## Tcp11l2 (T-complex protein 11-like protein 2), Rattus norvegicus

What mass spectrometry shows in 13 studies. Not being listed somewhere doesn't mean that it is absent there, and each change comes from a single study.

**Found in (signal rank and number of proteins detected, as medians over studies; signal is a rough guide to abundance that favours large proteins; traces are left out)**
• INS-1E cells | no. 1200 of 10000 (1 study)
• heart left ventricle | no. 2300 of 3400 (1 study)
• cultured neuronal cells | no. 3400 of 6300 (1 study)
• heart | no. 3900 of 6400 (3 studies, 2800 to 4300)
• NR8383 cells | no. 3900 of 6000 (1 study)

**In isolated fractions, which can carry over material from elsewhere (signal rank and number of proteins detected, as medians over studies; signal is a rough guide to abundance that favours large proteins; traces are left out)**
• INS-1E cells, cytoplasm | no. 580 of 6800 (1 study)

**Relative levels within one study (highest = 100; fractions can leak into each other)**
• fractions of INS-1E cells: cytoplasm 100, whole 37

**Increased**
• 7-day myotubes vs undifferentiated myoblasts, in membrane-enriched fraction of rat L6 myoblast cell line differentiated into myotubes: 2.4x (n=3)
• iE-DAP with CDX vs iE-DAP alone, in rat alveolar macrophage NR8383 cells: 1.8x (n=4)
• Torin1 vs untreated, wild type, in rat RCS chondrosarcoma cells: quantified only in WT Torin1 (n=4)
• Torin1 vs untreated, Fam134a knockout, in rat RCS chondrosarcoma cells: quantified only in FAM134A KO Torin1 (n=4)

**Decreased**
• doxorubicin vs saline, in hearts of young Sprague-Dawley rats, males and females pooled: 2.3x (n=6)
• 3 h after oleic acid vs before treatment, in lung tissue of rats: 1.8x (n=3)
• 6 h after oleic acid vs before treatment, in lung tissue of rats: 1.9x (n=3)
• Tbx18 transduction vs GFP transduction, in neonatal rat ventricular myocytes in culture: 1.9x (n=5)

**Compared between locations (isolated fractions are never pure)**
• cytoplasm vs total lysate, in Rattus norvegicus INS-1E cells: 2.1x higher (n=3)
• membrane fraction vs total lysate, in Rattus norvegicus INS-1E cells: quantified only in total (n=3)

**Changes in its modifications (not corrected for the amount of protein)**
• S16 phosphorylation (Q568Z0): hyperosmotic stress vs untreated, in differentiated rat L6 myotubes: 1.6x higher (n=3)
• S26 and/or S29 phosphorylation (Q568Z0): DNP vs untreated, in differentiated rat L6 myotubes: 12x higher (n=4)
• S26 and/or S29 phosphorylation (Q568Z0): aripiprazole vs untreated, in differentiated rat L6 myotubes: 6.8x higher (n=4)